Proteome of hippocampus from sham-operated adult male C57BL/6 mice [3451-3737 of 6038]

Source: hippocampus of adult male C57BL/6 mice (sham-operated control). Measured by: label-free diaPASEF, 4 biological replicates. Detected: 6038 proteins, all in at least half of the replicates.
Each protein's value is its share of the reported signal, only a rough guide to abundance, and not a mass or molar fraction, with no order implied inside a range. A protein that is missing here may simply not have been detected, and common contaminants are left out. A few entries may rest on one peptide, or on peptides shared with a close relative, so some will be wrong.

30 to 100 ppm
- Actl6b – Actin-like protein 6B
- Aifm3 – Apoptosis-inducing factor 3
- Akap13 – A-kinase anchor protein 13
- Bpnt2 – Golgi-resident adenosine 3',5'-bisphosphate 3'-phosphatase
- Cacna2d2 – Voltage-dependent calcium channel subunit alpha-2/delta-2
- Cldnd1 – Claudin domain-containing protein 1
- Cstf2 – Cleavage stimulation factor subunit 2
- Ctps2 – CTP synthase 2
- Cyth3 – Cytohesin-3
- Czib – CXXC motif containing zinc binding protein
- Dbndd2 – Dysbindin domain-containing protein 2
- Des – Desmin
- Dpm1 – Dolichol-phosphate mannosyltransferase subunit 1
- Drap1 – Dr1-associated corepressor
- Drg1 – Developmentally-regulated GTP-binding protein 1
- Efl1 – Elongation factor-like GTPase 1
- Endog – Endonuclease G, mitochondrial
- Fnta – Protein farnesyltransferase/geranylgeranyltransferase type-1 subunit alpha
- Fntb – Protein farnesyltransferase subunit beta
- Folh1 – Glutamate carboxypeptidase 2
- Gcat – 2-amino-3-ketobutyrate coenzyme A ligase, mitochondrial
- Gmpr2 – GMP reductase 2
- Hexa – Beta-hexosaminidase subunit alpha
- Iqcb1 – IQ calmodulin-binding motif-containing protein 1
- Myh11 – Myosin-11
- Nlrx1 – NLR family member X1
- Nrdc – Nardilysin
- Ntmt1 – N-terminal Xaa-Pro-Lys N-methyltransferase 1
- Nudt16 – U8 snoRNA-decapping enzyme
- Nudt9 – ADP-ribose pyrophosphatase, mitochondrial
- Otud7a – OTU domain-containing protein 7A
- Pi4k2a – Phosphatidylinositol 4-kinase type 2-alpha
- Prelid3a – PRELI domain containing protein 3A
- Psme3 – Proteasome activator complex subunit 3
- Ptcd3 – Small ribosomal subunit protein mS39
- Rtn4rl2 – Reticulon-4 receptor-like 2
- Scn8a – Sodium channel protein type 8 subunit alpha
- Smarce1 – SWI/SNF-related matrix-associated actin-dependent regulator of chromatin subfamily E member 1
- Smyd5 – Protein-lysine N-trimethyltransferase SMYD5
- Spcs1 – Signal peptidase complex subunit 1
- Swi5 – DNA repair protein SWI5 homolog
- Tax1bp3 – Tax1-binding protein 3
- Tbc1d10a – TBC1 domain family member 10A
- Tmem163 – Transmembrane protein 163
- Tpr – Nucleoprotein TPR
- Tra2a – Transformer-2 protein homolog alpha
- Trpv2 – Transient receptor potential cation channel subfamily V member 2
- Tspan9 – Tetraspanin-9
- Vps35l – VPS35 endosomal protein-sorting factor-like
- Wdr45b – WD repeat domain phosphoinositide-interacting protein 3

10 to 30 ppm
- Aagab – Alpha- and gamma-adaptin-binding protein p34
- Abcb1a – ATP-dependent translocase ABCB1
- Abcc1 – Multidrug resistance-associated protein 1
- Acbd3 – Golgi resident protein GCP60
- Acy1 – Aminoacylase-1
- Adcy5 – Adenylate cyclase type 5
- Adcyap1r1 – Pituitary adenylate cyclase-activating polypeptide type I receptor
- Adi1 – Acireductone dioxygenase
- Akr1b8 – Aldose reductase-related protein 2
- Anapc1 – Anaphase-promoting complex subunit 1
- Ankh – Mineralization regulator ANKH
- Ankrd13c – Ankyrin repeat domain-containing protein 13C
- Anxa4 – Annexin A4
- Arc – Activity-regulated cytoskeleton-associated protein
- Arfgef1 – Brefeldin A-inhibited guanine nucleotide-exchange protein 1
- Arhgdib – Rho GDP-dissociation inhibitor 2
- Armcx3 – Armadillo repeat-containing X-linked protein 3
- Arsa – Arylsulfatase A
- Aspscr1 – Tether containing UBX domain for GLUT4
- Ate1 – Arginyl-tRNA--protein transferase 1
- Atg5 – Autophagy protein 5
- Bloc1s1 – Biogenesis of lysosome-related organelles complex 1 subunit 1
- Bud31 – Protein BUD31 homolog
- C9orf72 – Guanine nucleotide exchange factor C9orf72 homolog
- Camsap1 – Calmodulin-regulated spectrin-associated protein 1
- Cbl – E3 ubiquitin-protein ligase CBL
- Cbs – Cystathionine beta-synthase
- Cbx1 – Chromobox protein homolog 1
- Cbx3 – Chromobox protein homolog 3
- Ccar1 – Cell division cycle and apoptosis regulator protein 1
- Ccdc127 – Coiled-coil domain-containing protein 127
- Ccdc43 – Coiled-coil domain-containing protein 43
- Ccdc93 – Coiled-coil domain-containing protein 93
- Cfap20 – Cilia- and flagella-associated protein 20
- Chgb – Secretogranin-1
- Chmp2b – Charged multivesicular body protein 2b
- Chmp5 – Charged multivesicular body protein 5
- Cirbp – Cold-inducible RNA-binding protein
- Cldn5 – Claudin-5
- Cnnm1 – Metal transporter CNNM1
- Cnr1 – Cannabinoid receptor 1
- Copz1 – Coatomer subunit zeta-1
- Coq8a – Atypical kinase COQ8A, mitochondrial
- Cpne3 – Copine-3
- Cpsf6 – Cleavage and polyadenylation specificity factor subunit 6
- Cpt1a – Carnitine O-palmitoyltransferase 1, liver isoform
- Cpt2 – Carnitine O-palmitoyltransferase 2, mitochondrial
- Cyp51a1 – Lanosterol 14-alpha demethylase
- Dcun1d2 – DCN1-like protein 2
- Dgkq – Diacylglycerol kinase theta
- Dhx30 – ATP-dependent RNA helicase DHX30
- Dis3l2 – DIS3-like exonuclease 2
- Dkk3 – Dickkopf-related protein 3
- Dmd – Dystrophin
- Dmxl1 – DmX-like protein 1
- Dnajc19 – Mitochondrial import inner membrane translocase subunit TIM14
- Dock11 – Dedicator of cytokinesis protein 11
- Eef1akmt1 – EEF1A lysine methyltransferase 1
- Efcab14 – EF-hand calcium-binding domain-containing protein 14
- Efr3a – Protein EFR3 homolog A
- Eif3m – Eukaryotic translation initiation factor 3 subunit M
- Elp2 – Elongator complex protein 2
- Epha7 – Ephrin type-A receptor 7
- Esyt1 – Extended synaptotagmin-1
- Evl – Ena/VASP-like protein
- Faf1 – FAS-associated factor 1
- Fbln5 – Fibulin-5
- Fbxo22 – F-box only protein 22
- Fibcd1 – Fibrinogen C domain-containing protein 1
- Fmn2 – Formin-2
- Fmr1 – Fragile X messenger ribonucleoprotein 1
- Gan – Gigaxonin
- Gatad2b – Transcriptional repressor p66-beta
- Get1 – Guided entry of tail-anchored proteins factor 1
- Glmp – Glycosylated lysosomal membrane protein
- Glyr1 – Cytokine-like nuclear factor N-PAC
- Gopc – Golgi-associated PDZ and coiled-coil motif-containing protein
- Gpc5 – Glypican-5
- Gramd1b – Protein Aster-B
- Hectd3 – E3 ubiquitin-protein ligase HECTD3
- Hikeshi – Protein Hikeshi
- Hscb – Iron-sulfur cluster co-chaperone protein HscB
- Hspbp1 – Hsp70-binding protein 1
- Ighg/Ighg2a – Ig gamma-2A chain C region, A allele
- Ilkap – Integrin-linked kinase-associated serine/threonine phosphatase 2C
- Islr2 – Immunoglobulin superfamily containing leucine-rich repeat protein 2
- Jph3 – Junctophilin-3
- Kcnb1 – Potassium voltage-gated channel subfamily B member 1
- Kcnc1 – Voltage-gated potassium channel KCNC1
- Kcnj11 – ATP-sensitive inward rectifier potassium channel 11
- Lbr – Delta(14)-sterol reductase LBR
- Lclat1 – Lysocardiolipin acyltransferase 1
- Lcp1 – Plastin-2
- Lima1 – LIM domain and actin-binding protein 1
- Lrrc8c – Volume-regulated anion channel subunit LRRC8C
- Lsm8 – U6 snRNA-associated Sm-like protein LSm8
- Luc7l – Putative RNA-binding protein Luc7-like 1
- Luc7l3 – Luc7-like protein 3
- Maged1 – Melanoma-associated antigen D1
- Man1a2/Man1a1 – Mannosyl-oligosaccharide 1,2-alpha-mannosidase IB
- Manf – Mesencephalic astrocyte-derived neurotrophic factor
- Mdga2 – MAM domain-containing glycosylphosphatidylinositol anchor protein 2
- Mmab – Corrinoid adenosyltransferase MMAB
- Mob4 – MOB-like protein phocein
- Mrpl18 – Large ribosomal subunit protein uL18m
- Mrpl22 – Large ribosomal subunit protein uL22m
- Mrpl28 – Large ribosomal subunit protein bL28m
- Mrpl30 – Large ribosomal subunit protein uL30m
- Mrpl46 – Large ribosomal subunit protein mL46
- Mrpl53 – Large ribosomal subunit protein mL53
- Mrpl58 – Large ribosomal subunit protein mL62
- Mrpl9 – Large ribosomal subunit protein bL9m
- Mrps21 – Small ribosomal subunit protein bS21m
- Mrps22 – Small ribosomal subunit protein mS22
- Mrps28 – Small ribosomal subunit protein bS1m
- Mrs2 – Magnesium transporter MRS2 homolog, mitochondrial
- Mrto4 – mRNA turnover protein 4 homolog
- Mtm1 – Myotubularin
- Muc4 – Mucin-4
- Naa25 – N-alpha-acetyltransferase 25, NatB auxiliary subunit
- Naa50 – N-alpha-acetyltransferase 50
- Ncoa7 – Nuclear receptor coactivator 7
- Nherf2 – Na(+)/H(+) exchange regulatory cofactor NHE-RF2
- Nqo2 – Ribosyldihydronicotinamide dehydrogenase [quinone]
- Nsdhl – Sterol-4-alpha-carboxylate 3-dehydrogenase, decarboxylating
- Nt5c3a – Cytosolic 5'-nucleotidase 3A
- Nt5m – 5'(3')-deoxyribonucleotidase, mitochondrial
- Ntrk2 – BDNF/NT-3 growth factors receptor
- Nudt2 – Bis(5'-nucleosyl)-tetraphosphatase [asymmetrical]
- Nup133 – Nuclear pore complex protein Nup133
- Nup155 – Nuclear pore complex protein Nup155
- Nup98 – Nuclear pore complex protein Nup98-Nup96
- Osbpl6 – Oxysterol-binding protein-related protein 6
- P04945 – Ig kappa chain V-VI region NQ2-6.1
- Paox – Peroxisomal N(1)-acetyl-spermine/spermidine oxidase
- Pars2 – Probable proline--tRNA ligase, mitochondrial
- Parvb – Beta-parvin
- Paxbp1 – PAX3- and PAX7-binding protein 1
- Pcna – Proliferating cell nuclear antigen
- Pcp4l1 – Purkinje cell protein 4-like protein 1
- Pdzd8 – PDZ domain-containing protein 8
- Pigs – GPI-anchor transamidase component PIGS
- Pin4 – Peptidyl-prolyl cis-trans isomerase NIMA-interacting 4
- Pip4p1 – Type 1 phosphatidylinositol 4,5-bisphosphate 4-phosphatase
- Pla2g7 – Platelet-activating factor acetylhydrolase
- Plekhh1 – Pleckstrin homology domain-containing family H member 1
- Plxnb2 – Plexin-B2
- Pon2 – Serum paraoxonase/arylesterase 2
- Ppp6r1 – Serine/threonine-protein phosphatase 6 regulatory subunit 1
- Pqbp1 – Polyglutamine-binding protein 1
- Prdx4 – Peroxiredoxin-4
- Prex1 – Phosphatidylinositol 3,4,5-trisphosphate-dependent Rac exchanger 1 protein
- Prkaa1 – 5'-AMP-activated protein kinase catalytic subunit alpha-1
- Psmg1 – Proteasome assembly chaperone 1
- Ptbp1 – Polypyrimidine tract-binding protein 1
- Ptdss1 – Phosphatidylserine synthase 1
- Ptprj – Receptor-type tyrosine-protein phosphatase eta
- Ptprn – Receptor-type tyrosine-protein phosphatase-like N
- Rad21 – Double-strand-break repair protein rad21 homolog
- Ralgapb – Ral GTPase-activating protein subunit beta
- Rbbp7 – Histone-binding protein RBBP7
- Reps2 – RalBP1-associated Eps domain-containing protein 2
- Rimoc1 – RAB7A-interacting MON1-CCZ1 complex subunit 1
- Ripor1 – Rho family-interacting cell polarization regulator 1
- Rmdn1 – Regulator of microtubule dynamics protein 1
- Rnf141 – RING finger protein 141
- Rnf170 – E3 ubiquitin-protein ligase RNF170
- Rpl21 – Large ribosomal subunit protein eL21
- S100a1 – Protein S100-A1
- Sars2 – Serine--tRNA ligase, mitochondrial
- Scarb2 – Lysosome membrane protein 2
- Scg3 – Secretogranin-3
- Sdc3 – Syndecan-3
- Seh1l – Nucleoporin SEH1
- Selenow – Selenoprotein W
- Sema7a – Semaphorin-7A
- Serpina1b – Alpha-1-antitrypsin 1-2
- Sestd1 – SEC14 domain and spectrin repeat-containing protein 1
- Sgpl1 – Sphingosine-1-phosphate lyase 1
- Shoc2 – Leucine-rich repeat protein SHOC-2
- Sipa1l3 – Signal-induced proliferation-associated 1-like protein 3
- Slc20a2 – Sodium-dependent phosphate transporter 2
- Slc22a17 – Solute carrier family 22 member 17
- Slc22a23 – Solute carrier family 22 member 23
- Slc25a33 – Solute carrier family 25 member 33
- Slc25a42 – Mitochondrial coenzyme A transporter SLC25A42
- Slc39a12 – Zinc transporter ZIP12
- Slc39a6 – Zinc transporter ZIP6
- Slc7a8 – Large neutral amino acids transporter small subunit 2
- Slc9a7 – Sodium/hydrogen exchanger 7
- Smad2 – Mothers against decapentaplegic homolog 2
- Snap23 – Synaptosomal-associated protein 23
- Snap29 – Synaptosomal-associated protein 29
- Snx17 – Sorting nexin-17
- Son – Protein SON
- Spcs3 – Signal peptidase complex subunit 3
- Spta1 – Spectrin alpha chain, erythrocytic 1
- Ssrp1 – FACT complex subunit SSRP1
- Strbp – Spermatid perinuclear RNA-binding protein
- Stx17 – Syntaxin-17
- Stx8 – Syntaxin-8
- Sumo2 – Small ubiquitin-related modifier 2
- Supt6h – Transcription elongation factor SPT6
- Surf1 – Surfeit locus protein 1
- Syt17 – Synaptotagmin-17
- Syvn1 – E3 ubiquitin-protein ligase synoviolin
- Tacc1 – Transforming acidic coiled-coil-containing protein 1
- Tanc1 – Protein TANC1
- Tapt1 – Transmembrane anterior posterior transformation protein 1
- Tbcel – Tubulin-specific chaperone cofactor E-like protein
- Tbrg4 – FAST kinase domain-containing protein 4
- Tesc – Calcineurin B homologous protein 3
- Tfdp1 – Transcription factor Dp-1
- Them6 – Protein THEM6
- Thtpa – Thiamine-triphosphatase
- Timm8a1 – Mitochondrial import inner membrane translocase subunit Tim8 A
- Tm9sf4 – Transmembrane 9 superfamily member 4
- Tmed4 – Transmembrane emp24 domain-containing protein 4
- Tmem177 – Transmembrane protein 177
- Tmem43 – Transmembrane protein 43
- Tph2 – Tryptophan 5-hydroxylase 2
- Trappc14 – Trafficking protein particle complex subunit 14
- Tsc22d4 – TSC22 domain family protein 4
- Ttc4 – Tetratricopeptide repeat protein 4
- Ttc9 – Tetratricopeptide repeat protein 9A
- Ube2b – Ubiquitin-conjugating enzyme E2 B
- Uck1 – Uridine-cytidine kinase 1
- Ufsp2 – Ufm1-specific protease 2
- Uqcc3 – Ubiquinol-cytochrome-c reductase complex assembly factor 3
- Uros – Uroporphyrinogen-III synthase
- Usp24 – Ubiquitin carboxyl-terminal hydrolase 24
- Washc1 – WASH complex subunit 1
- Washc3 – WASH complex subunit 3
- Xkr4 – XK-related protein 4
- Xxylt1 – Xyloside xylosyltransferase 1
- Yars2 – Tyrosine--tRNA ligase, mitochondrial
- Znrd2 – Protein ZNRD2